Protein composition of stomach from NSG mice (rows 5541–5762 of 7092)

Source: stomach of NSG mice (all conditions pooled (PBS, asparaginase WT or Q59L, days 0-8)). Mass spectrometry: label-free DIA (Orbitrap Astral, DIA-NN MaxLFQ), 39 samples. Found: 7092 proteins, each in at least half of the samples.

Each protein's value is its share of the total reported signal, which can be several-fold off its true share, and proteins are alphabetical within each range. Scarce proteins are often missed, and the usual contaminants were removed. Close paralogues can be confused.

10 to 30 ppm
Abca7 (ATP-binding cassette sub-family A member 7) [Q91V24]; Abcc9 (ATP-binding cassette sub-family C member 9) [P70170]; Abhd13 (Protein ABHD13) [Q80UX8]; Acbd6 (Acyl-CoA-binding domain-containing protein 6) [Q9D061]; Ace2 (Angiotensin-converting enzyme 2) [Q8R0I0]; Adissp (Adipose-secreted signaling protein) [Q9D1K7]; Agfg2 (Arf-GAP domain and FG repeat-containing protein 2) [Q80WC7]; Aida (Axin interactor, dorsalization-associated protein) [Q8C4Q6]; Akap5 (A-kinase anchor protein 5) [D3YVF0]; Arhgap31 (Rho GTPase-activating protein 31) [A6X8Z5]; Arl15 (ADP-ribosylation factor-like protein 15) [Q8BGR6]; Arl2bp (ADP-ribosylation factor-like protein 2-binding protein) [Q9D385]; Asb2 (Ankyrin repeat and SOCS box protein 2) [Q8K0L0]; Atg2b (Autophagy-related protein 2 homolog B) [Q80XK6]; Atp13a3 (Polyamine-transporting ATPase 13A3) [Q5XF89]; B3glct (Beta-1,3-glucosyltransferase) [Q8BHT6]; Baz2a (Bromodomain adjacent to zinc finger domain protein 2A) [Q91YE5]; Becn1 (Beclin-1) [O88597]; Bet1 (BET1 homolog) [O35623]; Bltp2 (Bridge-like lipid transfer protein family member 2) [Q5SYL3]; Bmp2k (BMP-2-inducible protein kinase) [Q91Z96]; Brd7 (Bromodomain-containing protein 7) [O88665]; Bspry (B box and SPRY domain-containing protein) [Q80YW5]; C8g (Complement component C8 gamma chain) [Q8VCG4]; Casp9 (Caspase-9) [Q8C3Q9]; Ccdc141 (Coiled-coil domain-containing protein 141) [E9Q8Q6]; Cdc27 (Cell division cycle protein 27 homolog) [A2A6Q5].
Cdc42ep2 (Cdc42 effector protein 2) [Q8JZX9]; Cdk7 (Cyclin-dependent kinase 7) [Q03147]; Cep135 (Centrosomal protein of 135 kDa) [Q6P5D4]; Cfap36 (Cilia- and flagella-associated protein 36) [Q8C6E0]; Chgb (Secretogranin-1) [P16014]; Chrm3 (Muscarinic acetylcholine receptor M3) [Q9ERZ3]; Cln5 (Bis(monoacylglycero)phosphate synthase CLN5) [Q3UMW8]; Cmss1 (Protein CMSS1) [Q9CZT6]; Cntn1 (Contactin-1) [P12960]; Csnk1g1 (Casein kinase I isoform gamma-1) [Q8BTH8]; Ctdspl (CTD small phosphatase-like protein) [P58465]; Dagla (Diacylglycerol lipase-alpha) [Q6WQJ1]; Dcaf1 (DDB1- and CUL4-associated factor 1) [Q80TR8]; Ddx56 (Probable ATP-dependent RNA helicase DDX56) [Q9D0R4]; Dmap1 (DNA methyltransferase 1-associated protein 1) [Q9JI44]; Dnajc30 (DnaJ homolog subfamily C member 30, mitochondrial) [P59041]; Dvl1 (Segment polarity protein dishevelled homolog DVL-1) [P51141]; Eef1akmt2 (EEF1A lysine methyltransferase 2) [Q9D853]; Eif4e2 (Eukaryotic translation initiation factor 4E type 2) [Q8BMB3]; Eif4ebp2 (Eukaryotic translation initiation factor 4E-binding protein 2) [P70445]; Ep400 (E1A-binding protein p400) [Q8CHI8]; Eral1 (GTPase Era, mitochondrial) [Q9CZU4]; Etnk1 (Ethanolamine kinase 1) [Q9D4V0]; Exd2 (Exonuclease 3'-5' domain-containing protein 2) [Q8VEG4]; Fads2 (Acyl-CoA 6-desaturase) [Q9Z0R9]; Fam120b (Constitutive coactivator of peroxisome proliferator-activated receptor gamma) [Q6RI63]; Fam135a (Protein FAM135A) [Q6NS59].
Fam210a (Protein FAM210A) [Q8BGY7]; Fam241b (Protein FAM241B) [Q9D882]; Fas (Tumor necrosis factor receptor superfamily member 6) [P25446]; Fbxo30 (F-box only protein 30) [Q8BJL1]; Fosl2 (Fos-related antigen 2) [P47930]; Fut11 (GDP-fucose protein O-fucosyltransferase 4) [Q8BHC9]; Gab2 (GRB2-associated-binding protein 2) [Q9Z1S8]; Galns (N-acetylgalactosamine-6-sulfatase) [Q571E4]; Gigyf1 (GRB10-interacting GYF protein 1) [Q99MR1]; Gmip (GEM-interacting protein) [Q6PGG2]; Gpr39 (G-protein coupled receptor 39) [Q5U431]; Gpx8 (Probable glutathione peroxidase 8) [Q9D7B7]; Gvin1 (Interferon-induced very large GTPase 1) [Q80SU7]; Hdac3 (Histone deacetylase 3) [O88895]; Helb (DNA helicase B) [Q6NVF4]; Hemk2 (Methyltransferase HEMK2) [Q6SKR2]; Hnmt (Histamine N-methyltransferase) [Q91VF2]; Homer2 (Homer protein homolog 2) [Q9QWW1]; Hps3 (BLOC-2 complex member HPS3) [Q91VB4]; Hycc2 (Hyccin 2) [Q8C729]; Icmt (Protein-S-isoprenylcysteine O-methyltransferase) [Q9EQK7]; Ids (Iduronate 2-sulfatase) [Q08890]; Ilkap (Integrin-linked kinase-associated serine/threonine phosphatase 2C) [Q8R0F6]; Inf2 (Inverted formin-2) [Q0GNC1]; Ints4 (Integrator complex subunit 4) [Q8CIM8]; Ip6k1 (Inositol hexakisphosphate kinase 1) [Q6PD10]; Irak4 (Interleukin-1 receptor-associated kinase 4) [Q8R4K2].
Irx1 (Iroquois-class homeodomain protein IRX-1) [P81068]; Itgb2 (Integrin beta-2) [P11835]; Jam2 (Junctional adhesion molecule B) [Q9JI59]; Jcad (Junctional cadherin 5-associated protein) [Q5DTX6]; Katnal1 (Katanin p60 ATPase-containing subunit A-like 1) [Q8K0T4]; Kidins220 (Kinase D-interacting substrate of 220 kDa) [E9Q9B7]; Kirrel1 (Kin of IRRE-like protein 1) [Q80W68]; Kpna1 (Importin subunit alpha-5) [Q60960]; Kti12 (Protein KTI12 homolog) [Q9D1R2]; Leo1 (RNA polymerase-associated protein LEO1) [Q5XJE5]; Lifr (Leukemia inhibitory factor receptor) [P42703]; Lrch4 (Leucine-rich repeat and calponin homology domain-containing protein 4) [Q921G6]; Madd (MAP kinase-activating death domain protein) [Q80U28]; Mamdc2 (MAM domain-containing protein 2) [Q8CG85]; Map3k4 (Mitogen-activated protein kinase kinase kinase 4) [O08648]; Map4k3 (Mitogen-activated protein kinase kinase kinase kinase 3) [Q99JP0]; Map4k4 (Mitogen-activated protein kinase kinase kinase kinase 4) [P97820]; Map4k5 (Mitogen-activated protein kinase kinase kinase kinase 5) [Q8BPM2]; Map7d1 (MAP7 domain-containing protein 1) [A2AJI0]; Mapda (N6-Methyl-AMP deaminase) [Q80SY6]; Mapk12 (Mitogen-activated protein kinase 12) [O08911]; Med10 (Mediator of RNA polymerase II transcription subunit 10) [Q9CXU0]; Med4 (Mediator of RNA polymerase II transcription subunit 4) [Q9CQA5]; Mgam (Sucrase-isomaltase, intestinal) [A0A571BF69]; Mgat2 (Alpha-1,6-mannosyl-glycoprotein 2-beta-N-acetylglucosaminyltransferase) [Q921V5]; Mgrn1 (E3 ubiquitin-protein ligase MGRN1) [Q9D074]; Mkln1 (Muskelin) [O89050].
Mnat1 (CDK-activating kinase assembly factor MAT1) [P51949]; Mpzl3 (Myelin protein zero-like protein 3) [Q3V3F6]; Mrpl34 (Large ribosomal subunit protein bL34m) [Q99N91]; Mrpl48 (Large ribosomal subunit protein mL48) [Q8JZS9]; Mtfr1 (Mitochondrial fission regulator 1) [Q99MB2]; Myo1g (Unconventional myosin-Ig) [Q5SUA5]; Myom1 (Myomesin-1) [Q62234]; Naa38 (N-alpha-acetyltransferase 38, NatC auxiliary subunit) [Q9D2U5]; Ncor2 (Nuclear receptor corepressor 2) [Q9WU42]; Nedd1 (Protein NEDD1) [P33215]; Nelfa (Negative elongation factor A) [Q8BG30]; Nfasc (Neurofascin) [Q810U3]; Ngdn (Neuroguidin) [Q9DB96]; Ngef (Ephexin-1) [Q8CHT1]; Nkiras2 (NF-kappa-B inhibitor-interacting Ras-like protein 2) [Q9CR56]; Nosip (Nitric oxide synthase-interacting protein) [Q9D6T0]; Npc1 (NPC intracellular cholesterol transporter 1) [O35604]; Odad2 (Outer dynein arm-docking complex subunit 2) [B2RY50]; Ogfod3 (2-oxoglutarate and iron-dependent oxygenase domain-containing protein 3) [Q9D136]; Ophn1 (Oligophrenin-1) [Q99J31]; Optn (Optineurin) [Q8K3K8]; Osbpl10 (Oxysterol-binding protein-related protein 10) [S4R1M9]; Otud7b (OTU domain-containing protein 7B) [B2RUR8]; Pan2 (PAN2-PAN3 deadenylation complex catalytic subunit Pan2) [Q8BGF7]; Peak1 (Inactive tyrosine-protein kinase PEAK1) [Q69Z38]; Phf14 (PHD finger protein 14) [Q9D4H9]; Phf24 (PHD finger protein 24) [Q80TL4].
Pikfyve (1-phosphatidylinositol 3-phosphate 5-kinase) [Q9Z1T6]; Pla2g4e (Cytosolic phospholipase A2 epsilon) [Q50L42]; Pla2g6 (85/88 kDa calcium-independent phospholipase A2) [P97819]; Polr2g (DNA-directed RNA polymerase II subunit RPB7) [P62488]; Pou2f1 (POU domain, class 2, transcription factor 1) [P25425]; Ppip5k1 (Inositol hexakisphosphate and diphosphoinositol-pentakisphosphate kinase 1) [A2ARP1]; Ppp1r13b (Apoptosis-stimulating of p53 protein 1) [Q62415]; Ppp1r3d (Protein phosphatase 1 regulatory subunit) [A2AJW4]; Prcp (Lysosomal Pro-X carboxypeptidase) [Q7TMR0]; Prg2 (Bone marrow proteoglycan) [Q61878]; Prkce (Protein kinase C epsilon type) [P16054]; Prrc2b (Protein PRRC2B) [Q7TPM1]; Pum3 (Pumilio homolog 3) [Q8BKS9]; Pxk (PX domain-containing protein kinase-like protein) [Q8BX57]; Q8C5K5 (Uncharacterized protein CXorf38 homolog); Qrich1 (Transcriptional regulator QRICH1) [Q3UA37]; Rab3il1 (Guanine nucleotide exchange factor for Rab-3A) [Q8VDV3]; Rasa4 (Ras GTPase-activating protein 4) [Q6PFQ7]; Rbm15 (RNA-binding protein 15) [Q0VBL3]; Rbm38 (RNA-binding protein 38) [Q62176]; Reep4 (Receptor expression-enhancing protein 4) [Q8K072]; Reps2 (RalBP1-associated Eps domain-containing protein 2) [Q80XA6]; Rfc1 (Replication factor C subunit 1) [P35601]; Ripk3 (Receptor-interacting serine/threonine-protein kinase 3) [Q9QZL0]; Robo1 (Roundabout homolog 1) [O89026]; Rps6ka5 (Ribosomal protein S6 kinase alpha-5) [Q8C050]; Rrad (GTP-binding protein RAD) [O88667].
Rtn1 (Reticulon-1) [Q8K0T0]; Rxra (Retinoic acid receptor RXR-alpha) [P28700]; Sbf2 (Myotubularin-related protein 13) [E9PXF8]; Scaf1 (Splicing factor, arginine/serine-rich 19) [Q5U4C3]; Sel1l3 (Protein sel-1 homolog 3) [Q80TS8]; Selenoh (Selenoprotein H) [Q3UQA7]; Sfxn5 (Sideroflexin-5) [Q925N0]; Sh2b1 (SH2B adapter protein 1) [Q91ZM2]; Sh3bgr (SH3 domain-binding glutamic acid-rich protein) [Q9WUZ7]; Sirt3 (NAD-dependent protein deacetylase sirtuin-3) [Q8R104]; Slc18a3 (Vesicular acetylcholine transporter) [O35304]; Slc23a2 (Solute carrier family 23 member 2) [Q9EPR4]; Slc25a45 (Solute carrier family 25 member 45) [Q8CFJ7]; Slc26a2 (Sulfate transporter) [Q62273]; Slc5a7 (High affinity choline transporter 1) [Q8BGY9]; Slfn5 (Schlafen family member 5) [Q8CBA2]; Slfn9 (Schlafen family member 9) [B1ARD6]; Smarcal1 (SWI/SNF-related matrix-associated actin-dependent regulator of chromatin subfamily A-like protein 1) [Q8BJL0]; Srcap (Snf2-related CREBBP activator protein) [A0A087WQ44]; Strada (STE20-related kinase adapter protein alpha) [Q3UUJ4]; Stx3 (Syntaxin-3) [Q64704]; Telo2 (Telomere length regulation protein TEL2 homolog) [Q9DC40]; Thada (tRNA (32-2'-O)-methyltransferase regulator THADA) [A8C756]; Timm29 (Mitochondrial import inner membrane translocase subunit Tim29) [Q8BGX2]; Timp3 (Metalloproteinase inhibitor 3) [P39876]; Tm7sf2 (Delta(14)-sterol reductase TM7SF2) [Q71KT5]; Tmem104 (Transmembrane protein 104) [Q3TB48].
Tmem143 (Transmembrane protein 143) [Q8VD26]; Tmem45b (Transmembrane protein 45B) [Q8VCZ2]; Tmub1 (Transmembrane and ubiquitin-like domain-containing protein 1) [Q9JMG3]; Tnip1 (TNFAIP3-interacting protein 1) [Q9WUU8]; Tor1b (Torsin-1B) [Q9ER41]; Trim21 (E3 ubiquitin-protein ligase TRIM21) [Q62191]; Trim65 (E3 ubiquitin-protein ligase TRIM65) [Q8BFW4]; Trip4 (Activating signal cointegrator 1) [Q9QXN3]; Tsen34 (tRNA-splicing endonuclease subunit Sen34) [Q8BMZ5]; Ttc5 (Tetratricopeptide repeat protein 5) [Q99LG4]; Ttc9c (Tetratricopeptide repeat protein 9C) [Q810A3]; Tyk2 (Non-receptor tyrosine-protein kinase TYK2) [Q9R117]; Ube2b (Ubiquitin-conjugating enzyme E2 B) [P63147]; Ube2c (Ubiquitin-conjugating enzyme E2 C) [Q9D1C1]; Ubqln4 (Ubiquilin-4) [Q99NB8]; Ubr3 (E3 ubiquitin-protein ligase UBR3) [Q5U430]; Upf3b (UPF3 regulator of nonsense transcripts homolog B (yeast)) [Q3ULL6]; Usp48 (Ubiquitin carboxyl-terminal hydrolase 48) [Q3V0C5]; Utp18 (U3 small nucleolar RNA-associated protein 18 homolog) [Q5SSI6]; Utp20 (Small subunit processome component 20 homolog) [Q5XG71]; Uxs1 (UDP-glucuronic acid decarboxylase 1) [Q91XL3]; Vma12 (Vacuolar ATPase assembly protein VMA12) [Q5SYH2]; Vrk2 (Serine/threonine-protein kinase VRK2) [Q8BN21]; Vsnl1 (Visinin-like protein 1) [P62761]; Wdr41 (WD repeat-containing protein 41) [Q3UDP0]; Wdr70 (WD repeat-containing protein 70) [Q3TWF6]; Wdr73 (Integrator complex assembly factor WDR73) [Q9CWR1].
Wdr75 (WD repeat-containing protein 75) [Q3U821]; Wnk4 (Serine/threonine-protein kinase WNK4) [Q80UE6]; Xpnpep3 (Xaa-Pro aminopeptidase 3) [B7ZMP1]; Zhx2 (Zinc fingers and homeoboxes protein 2) [Q8C0C0]; Zmym2 (Zinc finger MYM-type protein 2) [Q9CU65]; Znf598 (E3 ubiquitin-protein ligase ZNF598) [Q80YR4].